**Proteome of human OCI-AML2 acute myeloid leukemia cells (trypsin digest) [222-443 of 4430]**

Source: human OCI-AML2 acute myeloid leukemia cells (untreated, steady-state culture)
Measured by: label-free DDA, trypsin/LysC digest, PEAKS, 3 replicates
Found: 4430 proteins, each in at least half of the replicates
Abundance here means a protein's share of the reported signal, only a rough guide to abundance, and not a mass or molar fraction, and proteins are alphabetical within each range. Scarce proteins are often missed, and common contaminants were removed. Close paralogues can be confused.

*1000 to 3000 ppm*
Cell cycle and apoptosis regulator protein 2 (CCAR2) [Q8N163]
Nucleolar protein 56 (NOP56) [O00567]
Large ribosomal subunit protein eL22 (RPL22) [P35268]

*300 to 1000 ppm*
Alanine--tRNA ligase, cytoplasmic (AARS1) [P49588]
ATP-binding cassette sub-family E member 1 (ABCE1) [P61221]
Apoptotic chromatin condensation inducer in the nucleus (ACIN1) [Q9UKV3]
Aconitate hydratase, mitochondrial (ACO2) [Q99798]
Beta-actin-like protein 2 (ACTBL2) [Q562R1]
Actin-related protein 3 (ACTR3) [P61158]
Adenylosuccinate synthetase isozyme 2 (ADSS2) [P30520]
Activator of 90 kDa heat shock protein ATPase homolog 1 (AHSA1) [O95433]
Apoptosis-inducing factor 1, mitochondrial (AIFM1) [O95831]
Aldo-keto reductase family 1 member B1 (AKR1B1) [P15121]
Delta-1-pyrroline-5-carboxylate synthase (ALDH18A1) [P54886]
Acidic leucine-rich nuclear phosphoprotein 32 family member B (ANP32B) [Q92688]
Adenine phosphoribosyltransferase (APRT) [P07741]
Rho GTPase-activating protein 1 (ARHGAP1) [Q07960]
Actin-related protein 2/3 complex subunit 1B (ARPC1B) [O15143]
Actin-related protein 2/3 complex subunit 2 (ARPC2) [O15144]
Actin-related protein 2/3 complex subunit 3 (ARPC3) [O15145]
Actin-related protein 2/3 complex subunit 5 (ARPC5) [O15511]
ATP synthase F(1) complex subunit gamma, mitochondrial (ATP5F1C) [P36542]
ATP synthase F(1) complex subunit delta, mitochondrial (ATP5F1D) [P30049]
ATP synthase peripheral stalk subunit b, mitochondrial (ATP5PB) [P24539]
ATP synthase peripheral stalk subunit d, mitochondrial (ATP5PD) [O75947]
ATP synthase peripheral stalk subunit OSCP, mitochondrial (ATP5PO) [P48047]
B-cell receptor-associated protein 31 (BCAP31) [P51572]
Bcl-2-associated transcription factor 1 (BCLAF1) [Q9NYF8]
Bridge-like lipid transfer protein family member 3A (BLTP3A) [Q6BDS2]
Calcyclin-binding protein (CACYBP) [Q9HB71]
Cullin-associated NEDD8-dissociated protein 1 (CAND1) [Q86VP6]
F-actin-capping protein subunit alpha-1 (CAPZA1) [P52907]
F-actin-capping protein subunit beta (CAPZB) [P47756]
Chromobox protein homolog 3 (CBX3) [Q13185]
T-complex protein 1 subunit epsilon (CCT5) [P48643]
Hsp90 co-chaperone Cdc37 (CDC37) [Q16543]
Cell division control protein 42 homolog (CDC42) [P60953]
Cysteine and histidine-rich domain-containing protein 1 (CHORDC1) [Q9UHD1]
Cytoskeleton-associated protein 4 (CKAP4) [Q07065]
Coatomer subunit alpha (COPA) [P53621]
Coatomer subunit gamma-1 (COPG1) [Q9Y678]
Cytochrome c oxidase subunit 4 isoform 1, mitochondrial (COX4I1) [P13073]
Cytochrome c oxidase subunit 5B, mitochondrial (COX5B) [P10606]
Citrate synthase, mitochondrial (CS) [O75390]
Tyrosine-protein kinase CSK (CSK) [P41240]
Aspartate--tRNA ligase, cytoplasmic (DARS1) [P14868]
DNA damage-binding protein 1 (DDB1) [Q16531]
Spliceosome RNA helicase DDX39B (DDX39B) [Q13838]
2,4-dienoyl-CoA reductase [(3E)-enoyl-CoA-producing], mitochondrial (DECR1) [Q16698]
Protein DEK (DEK) [P35659]
ATP-dependent RNA helicase DHX15 (DHX15) [O43143]
H/ACA ribonucleoprotein complex subunit DKC1 (DKC1) [O60832]
DnaJ homolog subfamily C member 7 (DNAJC7) [Q99615]
Dihydropyrimidinase-related protein 2 (DPYSL2) [Q16555]
Cytoplasmic dynein 1 heavy chain 1 (DYNC1H1) [Q14204]
Eukaryotic translation initiation factor 2 subunit 1 (EIF2S1) [P05198]
Eukaryotic translation initiation factor 3 subunit C (EIF3C) [Q99613]
Eukaryotic translation initiation factor 3 subunit G (EIF3G) [O75821]
Eukaryotic translation initiation factor 3 subunit H (EIF3H) [O15372]
Eukaryotic translation initiation factor 3 subunit I (EIF3I) [Q13347]
Eukaryotic translation initiation factor 3 subunit L (EIF3L) [Q9Y262]
Eukaryotic translation initiation factor 4H (EIF4H) [Q15056]
Eukaryotic translation initiation factor 5B (EIF5B) [O60841]
Eukaryotic translation initiation factor 6 (EIF6) [P56537]
ELAV-like protein 1 (ELAVL1) [Q15717]
Enhancer of rudimentary homolog (ERH) [P84090]
Endoplasmic reticulum resident protein 44 (ERP44) [Q9BS26]
Electron transfer flavoprotein subunit alpha, mitochondrial (ETFA) [P13804]
Electron transfer flavoprotein subunit beta (ETFB) [P38117]
Ezrin (EZR) [P15311]
Ubiquitin-like FUBI-ribosomal protein eS30 fusion protein (FAU) [P62861]
Farnesyl pyrophosphate synthase (FDPS) [P14324]
Peptidyl-prolyl cis-trans isomerase FKBP1A (FKBP1A) [P62942]
Peptidyl-prolyl cis-trans isomerase FKBP3 (FKBP3) [Q00688]
Ras GTPase-activating protein-binding protein 1 (G3BP1) [Q13283]
Glycine--tRNA ligase (GARS1) [P41250]
Stalled ribosome sensor GCN1 (GCN1) [Q92616]
Glia maturation factor gamma (GMFG) [O60234]
Aspartate aminotransferase, mitochondrial (GOT2) [P00505]
Growth factor receptor-bound protein 2 (GRB2) [P62993]
GrpE protein homolog 1, mitochondrial (GRPEL1) [Q9HAV7]
Glutathione reductase, mitochondrial (GSR) [P00390]
Glutathione synthetase (GSS) [P48637]
Trifunctional enzyme subunit beta, mitochondrial (HADHB) [P55084]
Haloacid dehalogenase-like hydrolase domain-containing 5 (HDHD5) [Q9BXW7]
Adenosine 5'-monophosphoramidase HINT1 (HINT1) [P49773]
Heterogeneous nuclear ribonucleoprotein A0 (HNRNPA0) [Q13151]
Heterogeneous nuclear ribonucleoprotein U-like protein 2 (HNRNPUL2) [Q1KMD3]
Putative heat shock protein HSP 90-beta 4 (HSP90AB4P) [Q58FF6]
Hypoxia up-regulated protein 1 (HYOU1) [Q9Y4L1]
Isoleucine--tRNA ligase, mitochondrial (IARS2) [Q9NSE4]
Phosphatidylinositol 3,4,5-trisphosphate 5-phosphatase 1 (INPP5D) [Q92835]
Ras GTPase-activating-like protein IQGAP1 (IQGAP1) [P46940]
Integrin alpha-L (ITGAL) [P20701]
Integrin beta-2 (ITGB2) [P05107]
Lysine--tRNA ligase (KARS1) [Q15046]
KH domain-containing, RNA-binding, signal transduction-associated protein 1 (KHDRBS1) [Q07666]
Galectin-1 (LGALS1) [P09382]
Vesicular integral-membrane protein VIP36 (LMAN2) [Q12907]
Lon protease homolog, mitochondrial (LONP1) [P36776]
Microtubule-associated protein RP/EB family member 1 (MAPRE1) [Q15691]
Methionine--tRNA ligase, cytoplasmic (MARS1) [P56192]
Matrin-3 (MATR3) [P43243]
NAD-dependent malic enzyme, mitochondrial (ME2) [P23368]
Myotrophin (MTPN) [P58546]
Myb-binding protein 1A (MYBBP1A) [Q9BQG0]
Unconventional myosin-If (MYO1F) [O00160]
Nascent polypeptide-associated complex subunit alpha, muscle-specific form (NACA) [E9PAV3]
Nucleosome assembly protein 1-like 4 (NAP1L4) [Q99733]
Asparagine--tRNA ligase, cytoplasmic (NARS1) [O43776]
RNA cytidine acetyltransferase (NAT10) [Q9H0A0]
NAD(P) transhydrogenase, mitochondrial (NNT) [Q13423]
Nucleolar and coiled-body phosphoprotein 1 (NOLC1) [Q14978]
Nucleolar protein 58 (NOP58) [Q9Y2X3]
Nuclear ubiquitous casein and cyclin-dependent kinase substrate 1 (NUCKS1) [Q9H1E3]
Parkinson disease protein 7 (PARK7) [Q99497]
Programmed cell death 6-interacting protein (PDCD6IP) [Q8WUM4]
Phosphoribosylformylglycinamidine synthase (PFAS) [O15067]
Prohibitin 1 (PHB1) [P35232]
Purine nucleoside phosphorylase (PNP) [P00491]
Protein phosphatase 1G (PPM1G) [O15355]
Peroxiredoxin-5, mitochondrial (PRDX5) [P30044]
Glucosidase 2 subunit beta (PRKCSH) [P14314]
Pre-mRNA-processing factor 19 (PRPF19) [Q9UMS4]
Pre-mRNA-processing-splicing factor 8 (PRPF8) [Q6P2Q9]
Phosphoserine aminotransferase (PSAT1) [Q9Y617]
Proteasome subunit alpha type-2 (PSMA2) [P25787]
Proteasome subunit alpha type-3 (PSMA3) [P25788]
Proteasome subunit alpha type-4 (PSMA4) [P25789]
Proteasome subunit alpha type-5 (PSMA5) [P28066]
Proteasome subunit alpha type-6 (PSMA6) [P60900]
Proteasome subunit beta type-1 (PSMB1) [P20618]
Proteasome subunit beta type-6 (PSMB6) [P28072]
Proteasome subunit beta type-7 (PSMB7) [Q99436]
26S proteasome regulatory subunit 7 (PSMC2) [P35998]
26S proteasome regulatory subunit 8 (PSMC5) [P62195]
26S proteasome regulatory subunit 10B (PSMC6) [P62333]
26S proteasome non-ATPase regulatory subunit 11 (PSMD11) [O00231]
26S proteasome non-ATPase regulatory subunit 6 (PSMD6) [Q15008]
Proteasome activator complex subunit 1 (PSME1) [Q06323]
Proteasome activator complex subunit 3 (PSME3) [P61289]
Glutamine--tRNA ligase (QARS1) [P47897]
RNA-binding motif protein, X chromosome (RBMX) [P38159]
CapZ-interacting protein (RCSD1) [Q6JBY9]
Rho-related GTP-binding protein RhoG (RHOG) [P84095]
Large ribosomal subunit protein eL20 (RPL18A) [Q02543]
Large ribosomal subunit protein eL32 (RPL32) [P62910]
Large ribosomal subunit protein eL34 (RPL34) [P49207]
Large ribosomal subunit protein eL33 (RPL35A) [P18077]
Large ribosomal subunit protein eL36 (RPL36) [Q9Y3U8]
Large ribosomal subunit protein eL43 (RPL37A) [P61513]
Large ribosomal subunit protein eL38 (RPL38) [P63173]
Large ribosomal subunit protein uL6 (RPL9) [P32969]
Large ribosomal subunit protein uL10 (RPLP0) [P05388]
Large ribosomal subunit protein P1 (RPLP1) [P05386]
Small ribosomal subunit protein eS10 (RPS10) [P46783]
Small ribosomal subunit protein uS19 (RPS15) [P62841]
Small ribosomal subunit protein uS8 (RPS15A) [P62244]
Small ribosomal subunit protein eS17 (RPS17) [P08708]
Small ribosomal subunit protein eS21 (RPS21) [P63220]
Small ribosomal subunit protein uS12 (RPS23) [P62266]
Small ribosomal subunit protein eS24 (RPS24) [P62847]
Small ribosomal subunit protein eS26 (RPS26) [P62854]
Small ribosomal subunit protein eS4, X isoform (RPS4X) [P62701]
Ribosomal L1 domain-containing protein 1 (RSL1D1) [O76021]
RNA-splicing ligase RtcB homolog (RTCB) [Q9Y3I0]
SUMO-activating enzyme subunit 1 (SAE1) [Q9UBE0]
Protein SET (SET) [Q01105]
Splicing factor 3A subunit 1 (SF3A1) [Q15459]
Splicing factor 3B subunit 1 (SF3B1) [O75533]
Splicing factor 3B subunit 2 (SF3B2) [Q13435]
Splicing factor 3B subunit 3 (SF3B3) [Q15393]
Splicing factor, proline- and glutamine-rich (SFPQ) [P23246]
SH3 domain-binding glutamic acid-rich-like protein 3 (SH3BGRL3) [Q9H299]
S-phase kinase-associated protein 1 (SKP1) [P63208]
Structural maintenance of chromosomes protein 1A (SMC1A) [Q14683]
Structural maintenance of chromosomes protein 2 (SMC2) [O95347]
Structural maintenance of chromosomes protein 3 (SMC3) [Q9UQE7]
U5 small nuclear ribonucleoprotein 200 kDa helicase (SNRNP200) [O75643]
U1 small nuclear ribonucleoprotein 70 kDa (SNRNP70) [P08621]
U2 small nuclear ribonucleoprotein A' (SNRPA1) [P09661]
Small nuclear ribonucleoprotein-associated proteins B and B' (SNRPB) [P14678]
Small nuclear ribonucleoprotein Sm D2 (SNRPD2) [P62316]
Small nuclear ribonucleoprotein Sm D3 (SNRPD3) [P62318]
NHP2-like protein 1 (SNU13) [P55769]
Leukosialin (SPN) [P16150]
Sulfide:quinone oxidoreductase, mitochondrial (SQOR) [Q9Y6N5]
Sorcin (SRI) [P30626]
Signal recognition particle 14 kDa protein (SRP14) [P37108]
Signal recognition particle 9 kDa protein (SRP9) [P49458]
Serine/arginine repetitive matrix protein 1 (SRRM1) [Q8IYB3]
Serine/arginine repetitive matrix protein 2 (SRRM2) [Q9UQ35]
Serine/arginine-rich splicing factor 7 (SRSF7) [Q16629]
Single-stranded DNA-binding protein, mitochondrial (SSBP1) [Q04837]
FACT complex subunit SPT16 (SUPT16H) [Q9Y5B9]
Transcription elongation factor SPT6 (SUPT6H) [Q7KZ85]
Threonine--tRNA ligase 1, cytoplasmic (TARS1) [P26639]
Transferrin receptor protein 1 (TFRC) [P02786]
Thyroid hormone receptor-associated protein 3 (THRAP3) [Q9Y2W1]
Thioredoxin-related transmembrane protein 1 (TMX1) [Q9H3N1]
DNA topoisomerase 1 (TOP1) [P11387]
DNA topoisomerase 2-alpha (TOP2A) [P11388]
DNA topoisomerase 2-beta (TOP2B) [Q02880]
Nucleoprotein TPR (TPR) [P12270]
Transformer-2 protein homolog beta (TRA2B) [P62995]
Heat shock protein 75 kDa, mitochondrial (TRAP1) [Q12931]
Thioredoxin domain-containing protein 5 (TXNDC5) [Q8NBS9]
Splicing factor U2AF 65 kDa subunit (U2AF2) [P26368]
SUMO-activating enzyme subunit 2 (UBA2) [Q9UBT2]
SUMO-conjugating enzyme UBC9 (UBE2I) [P63279]
NEDD8-conjugating enzyme Ubc12 (UBE2M) [P61081]
Ubiquitin carboxyl-terminal hydrolase 10 (USP10) [Q14694]
Ubiquitin carboxyl-terminal hydrolase 5 (USP5) [P45974]
Vesicle-associated membrane protein 8 (VAMP8) [Q9BV40]
Vasodilator-stimulated phosphoprotein (VASP) [P50552]
Non-selective voltage-gated ion channel VDAC1 (VDAC1) [P21796]
Non-selective voltage-gated ion channel VDAC3 (VDAC3) [Q9Y277]
Tryptophan--tRNA ligase, cytoplasmic (WARS1) [P23381]
Tyrosine--tRNA ligase, cytoplasmic (YARS1) [P54577]
14-3-3 protein gamma (YWHAG) [P61981]
14-3-3 protein eta (YWHAH) [Q04917]
Zyxin (ZYX) [Q15942]